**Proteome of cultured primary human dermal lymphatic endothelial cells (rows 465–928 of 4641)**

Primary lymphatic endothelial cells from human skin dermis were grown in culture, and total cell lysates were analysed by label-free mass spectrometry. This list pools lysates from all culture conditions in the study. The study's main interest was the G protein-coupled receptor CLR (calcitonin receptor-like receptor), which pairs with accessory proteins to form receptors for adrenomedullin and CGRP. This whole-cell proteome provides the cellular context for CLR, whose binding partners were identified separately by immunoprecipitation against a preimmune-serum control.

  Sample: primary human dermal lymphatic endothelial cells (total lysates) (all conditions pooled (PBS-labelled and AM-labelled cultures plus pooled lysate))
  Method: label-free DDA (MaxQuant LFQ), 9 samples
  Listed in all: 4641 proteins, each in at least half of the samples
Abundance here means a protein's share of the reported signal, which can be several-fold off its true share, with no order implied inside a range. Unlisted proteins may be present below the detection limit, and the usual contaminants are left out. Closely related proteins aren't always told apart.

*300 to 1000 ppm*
symbol	protein
ALDH7A1	Alpha-aminoadipic semialdehyde dehydrogenase
AP2A1	AP-2 complex subunit alpha-1
ARHGAP1	Rho GTPase-activating protein 1
ARRB1	Beta-arrestin-1
ATP2A2	Sarcoplasmic/endoplasmic reticulum calcium ATPase 2
BZW1	eIF5-mimic protein 2
CTSZ	Cathepsin Z
DDOST	Dolichyl-diphosphooligosaccharide--protein glycosyltransferase 48 kDa subunit
EIF3E	Eukaryotic translation initiation factor 3 subunit E
EIF4H	Eukaryotic translation initiation factor 4H
EIF5B	Eukaryotic translation initiation factor 5B
ELAVL1	ELAV-like protein 1
ETFA	Electron transfer flavoprotein subunit alpha, mitochondrial
HHIP	Hedgehog-interacting protein
IDH2	Isocitrate dehydrogenase [NADP], mitochondrial
ILF2	Interleukin enhancer-binding factor 2
ITGA2	Integrin alpha-2
ITGAV	Integrin alpha-V
KHDRBS1	KH domain-containing, RNA-binding, signal transduction-associated protein 1
NACA	Nascent polypeptide-associated complex subunit alpha
NUCB1	Nucleobindin-1
NUDC	Nuclear migration protein nudC
PAPSS2	Bifunctional 3'-phosphoadenosine 5'-phosphosulfate synthase 2
PML	Protein PML
PRCP	Lysosomal Pro-X carboxypeptidase
PRDX3	Thioredoxin-dependent peroxide reductase, mitochondrial
PSMA3	Proteasome subunit alpha type-3
PSMA4	Proteasome subunit alpha type-4
PSMA5	Proteasome subunit alpha type-5
PSMB5	Proteasome subunit beta type-5
PSMC3	26S proteasome regulatory subunit 6A
PSMC5	26S proteasome regulatory subunit 8
PSMC6	26S proteasome regulatory subunit 10B
RAB5C	Ras-related protein Rab-5C
RAB6A	Ras-related protein Rab-6A
RBBP4	Histone-binding protein RBBP4
RBM3	RNA-binding protein 3
RDX	Radixin
RNH1	Ribonuclease inhibitor
RPL28	Large ribosomal subunit protein eL28
RPS15A	40S ribosomal protein S15a
SEC23A	Protein transport protein Sec23A
SQOR	Sulfide:quinone oxidoreductase, mitochondrial
ST13/ST13P4/ST13P5	Hsc70-interacting protein
STRAP	Serine-threonine kinase receptor-associated protein
TMOD3	Tropomodulin-3
UQCRC1	Cytochrome b-c1 complex subunit 1, mitochondrial

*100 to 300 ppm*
gene_name	name
A0A1W2PNV4	Actin-related protein 2/3 complex subunit 1A
ABCE1	ATP-binding cassette sub-family E member 1
ABCF1	ATP-binding cassette sub-family F member 1
ACAT1	Acetyl-CoA acetyltransferase, mitochondrial
ACO1	Cytoplasmic aconitate hydratase
ACO2	Aconitate hydratase, mitochondrial
ACOT7	Cytosolic acyl coenzyme A thioester hydrolase
ADH5	Alcohol dehydrogenase class-3
ADSS2	Adenylosuccinate synthetase isozyme 2
AHSA1	Activator of 90 kDa heat shock protein ATPase homolog 1
AK1	Adenylate kinase isoenzyme 1
AK2	Adenylate kinase 2, mitochondrial
AKR1A1	Aldo-keto reductase family 1 member A1
ALCAM	CD166 antigen
ALYREF	THO complex subunit 4
ANGPT2	Angiopoietin 2
ANP32A	Acidic leucine-rich nuclear phosphoprotein 32 family member A
ANP32B	Acidic leucine-rich nuclear phosphoprotein 32 family member B
ANXA7	Annexin A7
AP1B1	AP-1 complex subunit beta-1
AP2M1	AP-2 complex subunit mu
AP3B1	AP-3 complex subunit beta-1
APEH	Acylamino-acid-releasing enzyme
API5	Apoptosis inhibitor 5
APMAP	Adipocyte plasma membrane-associated protein
APRT	Adenine phosphoribosyltransferase
ARHGAP18	Rho GTPase-activating protein 18
ARL6IP5	PRA1 family protein 3
ARPC5	Actin-related protein 2/3 complex subunit 5
ASPH	Aspartyl/asparaginyl beta-hydroxylase
ATAD3A	ATPase family AAA domain-containing protein 3A
ATL3	Atlastin GTPase 3
ATP1B3	Sodium/potassium-transporting ATPase subunit beta-3
ATP5F1C	ATP synthase F(1) complex subunit gamma, mitochondrial
ATP5PO	ATP synthase peripheral stalk subunit OSCP, mitochondrial
ATP6V1A	V-type proton ATPase catalytic subunit A
ATRIP	ATR-interacting protein
B2M	Beta-2-microglobulin
BAG3	BAG family molecular chaperone regulator 3
BASP1	Brain acid soluble protein 1
BAX	Apoptosis regulator BAX
BCAR1	Breast cancer anti-estrogen resistance protein 1
BCAT1	Branched-chain-amino-acid aminotransferase, cytosolic
BCLAF1	Bcl-2-associated transcription factor 1
BLMH	Bleomycin hydrolase
BSG	Basigin
BTF3	Transcription factor BTF3
BZW2	eIF5-mimic protein 1
CACYBP	Calcyclin-binding protein
CALM3/CALM2/CALM1	Calmodulin-3
CAPG	Macrophage-capping protein
CAPNS1	Calpain small subunit 1
CAPRIN1	Caprin-1
CAPZA2	F-actin-capping protein subunit alpha-2
CARS1	Cysteine--tRNA ligase, cytoplasmic
CBR1	Carbonyl reductase [NADPH] 1
CCAR2	Cell cycle and apoptosis regulator protein 2
CD9	CD9 antigen
CDC42	Cell division control protein 42 homolog
CDC42BPB	Serine/threonine-protein kinase MRCK beta
CDC5L	Cell division cycle 5-like protein
CDH13	Cadherin-13
CDH5	Cadherin-5
CDV3	Protein CDV3 homolog
CEP170	Centrosomal protein of 170 kDa
CHCHD3	MICOS complex subunit MIC19
CHMP4B	Charged multivesicular body protein 4b
CKAP5	Cytoskeleton-associated protein 5
CLTA	Clathrin light chain A
CLTB	Clathrin light chain B
CMPK1	UMP-CMP kinase
CNN2	Calponin-2
CNTNAP1	Contactin-associated protein 1
COL18A1	Collagen alpha-1(XVIII) chain
COLGALT1	Procollagen galactosyltransferase 1
COPS4	COP9 signalosome complex subunit 4
CORO1B	Coronin-1B
CSNK2A1/CSNK2A3	Casein kinase II subunit alpha
CSTB	Cystatin-B
CTBP2	C-terminal-binding protein 2
CTNNB1	Catenin beta-1
CTPS1	CTP synthase 1
CUL4B	Cullin-4B
CYFIP1	Cytoplasmic FMR1-interacting protein 1
DAB2	Disabled homolog 2
DARS1	Aspartate--tRNA ligase, cytoplasmic
DBNL	Drebrin-like protein
DDAH1	N(G),N(G)-dimethylarginine dimethylaminohydrolase 1
DDB1	DNA damage-binding protein 1
DDX17	Probable ATP-dependent RNA helicase DDX17
DECR1	2,4-dienoyl-CoA reductase [(3E)-enoyl-CoA-producing], mitochondrial
DHX15	ATP-dependent RNA helicase DHX15
DIAPH1	Protein diaphanous homolog 1
DLD	Dihydrolipoyl dehydrogenase, mitochondrial
DLST	Dihydrolipoyllysine-residue succinyltransferase component of 2-oxoglutarate dehydrogenase complex, mitochondrial
DNAJB11	DnaJ homolog subfamily B member 11
DNAJC3	DnaJ homolog subfamily C member 3
DNM2	Dynamin-2
DOCK6	Dedicator of cytokinesis protein 6
DOCK9	
DPP3	Dipeptidyl peptidase 3
DST	Dystonin
DSTN	Destrin
DYNC1I2	Cytoplasmic dynein 1 intermediate chain 2
ECE1	Endothelin-converting enzyme 1
ECH1	Delta(3,5)-Delta(2,4)-dienoyl-CoA isomerase, mitochondrial
ECHS1	Enoyl-CoA hydratase, mitochondrial
ECI2	Enoyl-CoA delta isomerase 2
ECPAS	Proteasome adapter and scaffold protein ECM29
EFEMP1	EGF-containing fibulin-like extracellular matrix protein 1
EFTUD2	116 kDa U5 small nuclear ribonucleoprotein component
EIF2S1	Eukaryotic translation initiation factor 2 subunit 1
EIF2S3/EIF2S3B	Eukaryotic translation initiation factor 2 subunit 3
EIF3G	Eukaryotic translation initiation factor 3 subunit G
EIF3H	Eukaryotic translation initiation factor 3 subunit H
EIF3I	Eukaryotic translation initiation factor 3 subunit I
EIF3J	Eukaryotic translation initiation factor 3 subunit J
EIF3L	Eukaryotic translation initiation factor 3 subunit L
EIF3M	Eukaryotic translation initiation factor 3 subunit M
EIF4B	Eukaryotic translation initiation factor 4B
EIF4G2	Eukaryotic translation initiation factor 4 gamma 2
EIF5	Eukaryotic translation initiation factor 5
EMD	Emerin
ENG	Endoglin
EPB41L2	Band 4.1-like protein 2
ERO1A	ERO1-like protein alpha
ERP29	Endoplasmic reticulum resident protein 29
ERP44	Endoplasmic reticulum resident protein 44
ETF1	Eukaryotic peptide chain release factor subunit 1
ETFB	Electron transfer flavoprotein subunit beta
FAM120A	Constitutive coactivator of PPAR-gamma-like protein 1
FARSB	Phenylalanine--tRNA ligase beta subunit
FBLIM1	Filamin-binding LIM protein 1
FERMT2	Fermitin family homolog 2
FERMT3	Fermitin family homolog 3
FKBP10	Peptidyl-prolyl cis-trans isomerase FKBP10
FKBP3	Peptidyl-prolyl cis-trans isomerase FKBP3
FKBP4	Peptidyl-prolyl cis-trans isomerase FKBP4
FLII	Protein flightless-1 homolog
FOCAD	Focadhesin
FUS	RNA-binding protein FUS
FXR1	RNA-binding protein FXR1
GART	Trifunctional purine biosynthetic protein adenosine-3
GFPT1	Glutamine--fructose-6-phosphate aminotransferase [isomerizing] 1
GIMAP4	GTPase IMAP family member 4
GLO1	Lactoylglutathione lyase
GLOD4	Glyoxalase domain-containing protein 4
GLRX3	Glutaredoxin-3
GLS	Glutaminase kidney isoform, mitochondrial
GMFG	Glia maturation factor gamma
GNB2	Guanine nucleotide-binding protein G(I)/G(S)/G(T) subunit beta-2
GNS	N-acetylglucosamine-6-sulfatase
GOT1	Aspartate aminotransferase, cytoplasmic
GPX1	Glutathione peroxidase 1
GSPT1	Eukaryotic peptide chain release factor GTP-binding subunit ERF3A
GSS	Glutathione synthetase
GSTK1	Glutathione S-transferase kappa 1
HCLS1	Hematopoietic lineage cell-specific protein
HDGF	Hepatoma-derived growth factor
HEBP1	Heme-binding protein 1
HEXB	Beta-hexosaminidase subunit beta
HMOX2	Heme oxygenase 2
HNRNPDL	Heterogeneous nuclear ribonucleoprotein D-like
HNRNPF	Heterogeneous nuclear ribonucleoprotein F
HNRNPH3	Heterogeneous nuclear ribonucleoprotein H3
HNRNPR	Heterogeneous nuclear ribonucleoprotein R
HNRNPUL2	Heterogeneous nuclear ribonucleoprotein U-like protein 2
HSD17B12	Very-long-chain 3-oxoacyl-CoA reductase
HSD17B4	Peroxisomal multifunctional enzyme type 2
ICAM2	Intercellular adhesion molecule 2
IDH3A	Isocitrate dehydrogenase [NAD] subunit alpha, mitochondrial
IGF2BP2	Insulin-like growth factor 2 mRNA-binding protein 2
IKBIP	Inhibitor of nuclear factor kappa-B kinase-interacting protein
ILK	Scaffold protein ILK
IPO7	Importin-7
IPO9	Importin-9
ITGA3	Integrin alpha-3
ITGA6	Integrin alpha-6
JUP	Junction plakoglobin
KLC1	Kinesin light chain 1
LAMB1	Laminin subunit beta-1
LAMC1	Laminin subunit gamma-1
LAMP1	Lysosome-associated membrane glycoprotein 1
LARP1	La-related protein 1
LETM1	Mitochondrial proton/calcium exchanger protein
LIMA1	LIM domain and actin-binding protein 1
LMAN1	Protein ERGIC-53
LMAN2	Vesicular integral-membrane protein VIP36
LRRFIP1	Leucine-rich repeat flightless-interacting protein 1
LTA4H	Leukotriene A-4 hydrolase
LUZP1	Leucine zipper protein 1
MAPK1	Mitogen-activated protein kinase 1
MAPRE1	Microtubule-associated protein RP/EB family member 1
MARS1	Methionine--tRNA ligase, cytoplasmic
MAT2A	S-adenosylmethionine synthase isoform type-2
MMRN2	Multimerin-2
MOGS	Mannosyl-oligosaccharide glucosidase
MRC1	Macrophage mannose receptor 1
MRPL13	Large ribosomal subunit protein uL13m
MT-CO2	Cytochrome c oxidase subunit 2
MTDH	Protein LYRIC
MYDGF	Myeloid-derived growth factor
MYH14	Myosin-14
MYO1B	Unconventional myosin-Ib
NAA15	N-alpha-acetyltransferase 15, NatA auxiliary subunit
NAGK	N-acetyl-D-glucosamine kinase
NANS	N-acetylneuraminate-9-phosphate synthase
NAP1L4	Nucleosome assembly protein 1-like 4
NAPA	Alpha-soluble NSF attachment protein
NARS1	Asparagine--tRNA ligase, cytoplasmic
NASP	Nuclear autoantigenic sperm protein
NCEH1	Neutral cholesterol ester hydrolase 1
NCKAP1	Nck-associated protein 1
NDUFS1	NADH-ubiquinone oxidoreductase 75 kDa subunit, mitochondrial
NDUFS3	NADH dehydrogenase [ubiquinone] iron-sulfur protein 3, mitochondrial
NIN	Ninein
NMT1	Glycylpeptide N-tetradecanoyltransferase 1
NNMT	Nicotinamide N-methyltransferase
NOMO3/NOMO2	BOS complex subunit NOMO3
NSF	Vesicle-fusing ATPase
NSFL1C	NSFL1 cofactor p47
NT5E	5'-nucleotidase
NUCB2	Nucleobindin-2
NUDT5	ADP-sugar pyrophosphatase
NUMA1	Nuclear mitotic apparatus protein 1
NUP205	Nuclear pore complex protein Nup205
NUP93	Nuclear pore complex protein Nup93
OGDH	2-oxoglutarate dehydrogenase complex component E1
OTUB1	Ubiquitin thioesterase OTUB1
PAFAH1B2	Platelet-activating factor acetylhydrolase IB subunit alpha2
PAICS	Bifunctional phosphoribosylaminoimidazole carboxylase/phosphoribosylaminoimidazole succinocarboxamide synthetase
PAK2	Serine/threonine-protein kinase PAK 2
PARVA	Alpha-parvin
PCBP2	Poly(rC)-binding protein 2
PCMT1	Protein-L-isoaspartate(D-aspartate) O-methyltransferase
PCNA	Proliferating cell nuclear antigen
PDCD4	Programmed cell death protein 4
PDCD5	Programmed cell death protein 5
PDHB	Pyruvate dehydrogenase E1 component subunit beta, mitochondrial
PDIA5	Protein disulfide-isomerase A5
PDLIM7	PDZ and LIM domain protein 7
PEDS1-UBE2V1	HCG2044781
PFAS	Phosphoribosylformylglycinamidine synthase
PFKL	ATP-dependent 6-phosphofructokinase, liver type
PGM2	Phosphopentomutase
PGM3	Phosphoacetylglucosamine mutase
PGRMC2	Membrane-associated progesterone receptor component 2
PIR	Pirin
PITPNB	Phosphatidylinositol transfer protein beta isoform
PLOD3	Multifunctional procollagen lysine hydroxylase and glycosyltransferase LH3
PLXND1	Plexin-D1
PPM1F	Protein phosphatase 1F
PPM1G	Protein phosphatase 1G
PPP1CA	Serine/threonine-protein phosphatase PP1-alpha catalytic subunit
PPP1R12A	Protein phosphatase 1 regulatory subunit 12A
PPP1R7	Protein phosphatase 1 regulatory subunit 7
PPP2CB	Serine/threonine-protein phosphatase 2A catalytic subunit beta isoform
PRDX4	Peroxiredoxin-4
PREP	Prolyl endopeptidase
PRKAR1A	cAMP-dependent protein kinase type I-alpha regulatory subunit
PRKAR2A	cAMP-dependent protein kinase type II-alpha regulatory subunit
PRMT1	Protein arginine N-methyltransferase 1
PRXL2A	Peroxiredoxin-like 2A
PSMA2	Proteasome subunit alpha type-2
PSMB1	Proteasome subunit beta type-1
PSMB2	Proteasome subunit beta type-2
PSMB3	Proteasome subunit beta type-3
PSMB4	Proteasome subunit beta type-4
PSMB6	Proteasome subunit beta type-6
PSMB7	Proteasome subunit beta type-7
PSMD12	26S proteasome non-ATPase regulatory subunit 12
PSMD4	26S proteasome non-ATPase regulatory subunit 4
PSMD5	26S proteasome non-ATPase regulatory subunit 5
PSMD6	26S proteasome non-ATPase regulatory subunit 6
PSMD8	26S proteasome non-ATPase regulatory subunit 8
PSME1	Proteasome activator complex subunit 1
PSME2	Proteasome activator complex subunit 2
PTMA	Prothymosin alpha
PTPN1	Tyrosine-protein phosphatase non-receptor type 1
PUF60	Poly(U)-binding-splicing factor PUF60
PXN	Paxillin
PYGB	Glycogen phosphorylase, brain form
PYGL	Glycogen phosphorylase, liver form
QARS1	Glutamine--tRNA ligase
RAB10	Ras-related protein Rab-10
RAB14	Ras-related protein Rab-14
RAB1A	Ras-related protein Rab-1A
RAB2A	Ras-related protein Rab-2A
RAC1/RAC3	Ras-related C3 botulinum toxin substrate 1
RAD23B	UV excision repair protein RAD23 homolog B
RAI14	Ankycorbin
RALA	Ras-related protein Ral-A
RALB	Ras-related protein Ral-B
RANBP2	E3 SUMO-protein ligase RanBP2
RANGAP1	Ran GTPase-activating protein 1
RASIP1	Ras-interacting protein 1
RBM14	RNA-binding protein 14
RBM8A	RNA-binding protein 8A
RCN2	Reticulocalbin-2
RECQL	ATP-dependent DNA helicase Q1
REEP5	Receptor expression-enhancing protein 5
RELN	Reelin
RPA1	Replication protein A 70 kDa DNA-binding subunit
RPL13A	Large ribosomal subunit protein uL13
RPL18A	Large ribosomal subunit protein eL20
RPL19	Large ribosomal subunit protein eL19
RPL21	Large ribosomal subunit protein eL21
RPL22	Large ribosomal subunit protein eL22
RPL23	Large ribosomal subunit protein uL14
RPL29	Large ribosomal subunit protein eL29
RPL32	Large ribosomal subunit protein eL32
RPL34	Large ribosomal subunit protein eL34
RPL35	Large ribosomal subunit protein uL29
RPL9	Large ribosomal subunit protein uL6
RPS12	Small ribosomal subunit protein eS12
RPS15	Small ribosomal subunit protein uS19
RPS17	Small ribosomal subunit protein eS17
RPS21	Small ribosomal subunit protein eS21
RPS24	Small ribosomal subunit protein eS24
RRAS2	Ras-related protein R-Ras2
RSU1	Ras suppressor protein 1
RTRAF	RNA transcription, translation and transport factor protein
S100A11	Protein S100-A11
S100A13	Protein S100-A13
SAR1A	Small COPII coat GTPase SAR1A
SARNP	SAP domain-containing ribonucleoprotein
SBDS	Ribosome maturation protein SBDS
SCARB2	Lysosome membrane protein 2
SCP2	Sterol carrier protein 2
SEC13	Protein SEC13 homolog
SEC61B	Protein transport protein Sec61 subunit beta
SEPTIN11	Septin-11
SEPTIN9	Septin-9
SF3A1	Splicing factor 3A subunit 1
SF3B2	Splicing factor 3B subunit 2
SF3B3	Splicing factor 3B subunit 3
SFXN3	Sideroflexin-3
SLC12A2	Solute carrier family 12 member 2
SLC25A24	Mitochondrial adenyl nucleotide antiporter SLC25A24
SLC25A5	ADP/ATP translocase 2
SLK	STE20-like serine/threonine-protein kinase
SNCG	Gamma-synuclein
SNRNP200	U5 small nuclear ribonucleoprotein 200 kDa helicase
SNRNP70	U1 small nuclear ribonucleoprotein 70 kDa
SNRPD2	Small nuclear ribonucleoprotein Sm D2
SNRPD3	Small nuclear ribonucleoprotein Sm D3
SNU13	NHP2-like protein 1
SNX1	Sorting nexin-1
SNX3	Sorting nexin-3
SOD2	Superoxide dismutase [Mn], mitochondrial
SRM	Spermidine synthase
SRP14	Signal recognition particle 14 kDa protein
SRP54	Signal recognition particle subunit SRP54
SRP68	Signal recognition particle subunit SRP68
SRRM2	Serine/arginine repetitive matrix protein 2
SRSF1	Serine/arginine-rich splicing factor 1
SRSF4	Serine/arginine-rich splicing factor 4
SRSF7	Serine/arginine-rich splicing factor 7
SSBP1	Single-stranded DNA-binding protein, mitochondrial
SSR4	Translocon-associated protein subunit delta
STAM	Signal transducing adapter molecule 1
STAT1	Signal transducer and activator of transcription 1-alpha/beta
STAT3	Signal transducer and activator of transcription 3
STOM	Stomatin
STT3A	Dolichyl-diphosphooligosaccharide--protein glycosyltransferase subunit STT3A
SUCLG2	Succinate--CoA ligase [GDP-forming] subunit beta, mitochondrial
SUGT1	Protein SGT1 homolog
SUMO2/SUMO4	Small ubiquitin-related modifier 2
SURF4	Surfeit locus protein 4
SVIL	Supervillin
TAF15	TATA-binding protein-associated factor 2N
TARDBP	TAR DNA-binding protein 43
TBCA	Tubulin-specific chaperone A
TFRC	Transferrin receptor protein 1
THRAP3	Thyroid hormone receptor-associated protein 3
TJP1	Tight junction protein 1
TJP2	Tight junction protein 2
TMED10	Transmembrane emp24 domain-containing protein 10
TMED2	Transmembrane emp24 domain-containing protein 2
TMED9	Transmembrane emp24 domain-containing protein 9
TMEM109	Voltage-gated monoatomic cation channel TMEM109
TMEM43	Transmembrane protein 43
TMPO	Lamina-associated polypeptide 2, isoforms beta/gamma
TMX3	Protein disulfide-isomerase TMX3
TNKS1BP1	182 kDa tankyrase-1-binding protein
TNPO1	Transportin-1
TP53I3	Quinone oxidoreductase PIG3
TPM1	Tropomyosin 1
TPP1	Tripeptidyl-peptidase 1
TRAP1	Heat shock protein 75 kDa, mitochondrial
TRIM25	E3 ubiquitin/ISG15 ligase TRIM25
TRIM4	E3 ubiquitin-protein ligase TRIM4
TSN	Translin
TUBB3	Tubulin beta-3 chain
TWF2	Twinfilin-2
TXNL1	Thioredoxin-like protein 1
U2AF2	Splicing factor U2AF 65 kDa subunit
UAP1	UDP-N-acetylhexosamine pyrophosphorylase
UBA6	Ubiquitin-like modifier-activating enzyme 6
UBAP2L	Ubiquitin-associated protein 2-like
UBE2N/UBE2NL	Ubiquitin-conjugating enzyme E2 N
UBR4	E3 ubiquitin-protein ligase UBR4
UGP2	UTP--glucose-1-phosphate uridylyltransferase
UNC45A	Protein unc-45 homolog A
UPF1	Regulator of nonsense transcripts 1
UROD	Uroporphyrinogen decarboxylase
USO1	General vesicular transport factor p115
USP9X	Ubiquitin carboxyl-terminal hydrolase 9X
VAPA	Vesicle-associated membrane protein-associated protein A
VASP	Vasodilator-stimulated phosphoprotein
VBP1	Prefoldin subunit 3
VDAC3	Non-selective voltage-gated ion channel VDAC3
VPS26A	Vacuolar protein sorting-associated protein 26A
WDR11	WD repeat-containing protein 11
XPNPEP1	Xaa-Pro aminopeptidase 1
YBX3	Y-box-binding protein 3
ZNF185	Zinc finger protein 185